## Ccdc33 (Coiled-coil domain-containing protein 33) in Mus musculus

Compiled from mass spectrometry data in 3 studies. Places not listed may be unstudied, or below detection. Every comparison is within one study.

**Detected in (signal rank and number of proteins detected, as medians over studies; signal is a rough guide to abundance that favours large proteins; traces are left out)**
  astrocytes: #1500 of 6200 (1 study)
  forebrain: #2500 of 7600 (1 study)

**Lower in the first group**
  testes of adult mice; Mov10l1 conditional knockout vs littermate control: quantified only in Control (n=5)